Plasmanylethanolamine desaturase 1 (Peds1) in Mus musculus [Q99LQ7]

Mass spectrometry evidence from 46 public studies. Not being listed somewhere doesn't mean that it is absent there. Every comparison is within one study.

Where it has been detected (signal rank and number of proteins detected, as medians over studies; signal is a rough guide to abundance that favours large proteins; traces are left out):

- C2C12 myotubes: no. 2100 of 5300 (2 studies, 1900 to 2300)
- liver-recruited macrophages: no. 2100 of 4600 (1 study)
- BV-2 cells: no. 2700 of 7100 (2 studies, 2200 to 3200)
- immortalized bone marrow-derived macrophages: no. 2300 of 5100 (1 study)
- C2C12 cells: no. 2800 of 7200 (1 study)
- gastric epithelial cells: no. 2300 of 4400 (1 study)
- J774A.1 cells: no. 2800 of 5900 (1 study)
- cultured microglia: no. 3000 of 7000 (1 study)
- spinal cord macrophages: no. 3600 of 8400 (1 study)
- IMG microglial cells: no. 3800 of 7700 (2 studies, 3500 to 4100)
- immortalized macrophages: no. 3000 of 4900 (1 study)
- alveolar macrophages: no. 2700 of 4000 (1 study)
- dorsal root ganglion: no. 3800 of 7600 (2 studies, 2800 to 4800)
- bone marrow-derived macrophages: no. 3600 of 6400 (4 studies, 2900 to 4900)
- hematopoietic progenitor cells: no. 3900 of 6600 (1 study)
- embryonic fibroblasts: no. 4400 of 7900 (4 studies, 3200 to 5500)
- kidney glomerulus: no. 4700 of 8800 (1 study)
- sciatic nerve: no. 4400 of 7100 (2 studies, 4300 to 4500)
- CD8+ T cells: no. 4600 of 7700 (1 study)
- cytotoxic T cells: no. 4400 of 6800 (2 studies, 4100 to 4700)
- kidney: no. 4700 of 7700 (4 studies, 3300 to 6600)
- T cells: no. 4700 of 7400 (1 study)
- hippocampus: no. 4800 of 6800 (1 study)
- Hepa 1-6 cells: no. 5100 of 7800 (1 study)
- visceral adipose tissue: no. 5500 of 8700 (1 study)
- subcutaneous adipose tissue: no. 5500 of 8700 (1 study)
- gonadal white adipocytes: no. 5300 of 7600 (1 study)

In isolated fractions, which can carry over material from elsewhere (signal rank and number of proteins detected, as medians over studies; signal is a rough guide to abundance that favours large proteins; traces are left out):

- bone marrow, membranes: no. 2400 of 8500 (1 study)

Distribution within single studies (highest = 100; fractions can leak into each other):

- BV-2 cells 100, cultured microglia 40, microglia 7

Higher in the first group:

- LPS and IL-4 (24 h) vs naive — CD19+ B cells sorted from lymph nodes of adult C57BL/6 mice — 2.4-fold (n=3)
- anti-CD40 + IL-4 (40 h) vs naive — B cells purified from lymph nodes of adult C57BL/6 mice — 2.9-fold (n=3)
- anti-IgM (40 h) vs naive — B cells purified from lymph nodes of adult C57BL/6 mice — 3-fold (n=3)
- anti-IgM + anti-CD40 (40 h) vs naive — B cells purified from lymph nodes of adult C57BL/6 mice — 3-fold (n=3)
- anti-IgM + anti-CD40 + IL-4 (40 h) vs naive — B cells purified from lymph nodes of adult C57BL/6 mice — 3.8-fold (n=3)
- anti-IgM + IL-4 (40 h) vs naive — B cells purified from lymph nodes of adult C57BL/6 mice — 3.2-fold (n=3)
- Compound 27 Elovl1 inhibitor (7 days) vs vehicle — membrane fraction of bone marrow cells from INR leukemic mice co-cultured with bone marrow endothelial cells — 1.5-fold (n=3)
- 6-AN/Cys@ZIF-8 (24 h) vs untreated — mouse Hepa1-6 hepatoma cells — 2.1-fold (n=4)
- Foxn1 overexpression vs GFP control, both in normoxia — cultured mouse keratinocytes co-cultured with dermal fibroblasts — 2.3-fold
- Foxn1 overexpression vs GFP control, both in hypoxia — cultured mouse keratinocytes co-cultured with dermal fibroblasts — 2-fold
- Neisseria OMVs (50 µg/mL, 24 h) vs PBS — mouse macrophages in culture — 1.6-fold (n=3)
- ERK inhibitor (24 h) vs DMSO — primary myoblasts isolated from mouse gastrocnemius muscle and expanded in culture — 1.9-fold (n=3)

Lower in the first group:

- Usp30 knockout vs wild type, IL-2 maintained — in vitro activated cytotoxic T lymphocytes from mouse, maintained in IL-2 — 1.9-fold (n=4)
- Usp30 knockout vs wild type, both restimulated with anti-CD3 for 4.5 h — in vitro activated cytotoxic T lymphocytes from mouse, maintained in IL-2 — 1.6-fold (n=4)
- Usp30 knockout vs wild type, both restimulated with anti-CD3 for 4.5 h plus cycloheximide — in vitro activated cytotoxic T lymphocytes from mouse, maintained in IL-2 — 2.1-fold (n=4)
- 14-week-old vs 4-week-old females — sciatic nerve of C57BL/6J mice — 2.3-fold (n=3)
- spared nerve injury vs sham surgery, 14 days after — sciatic nerve of 4-week-old male mice — 1.6-fold (n=6)

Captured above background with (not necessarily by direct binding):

- 10 µM sterculic acid vs vehicle, both after 100 ng/mL LPS for 24 h — streptavidin pull-downs of biotin-tetrazine clicked proteins from mouse DC2.4 dendritic cells — 2.6-fold (n=3)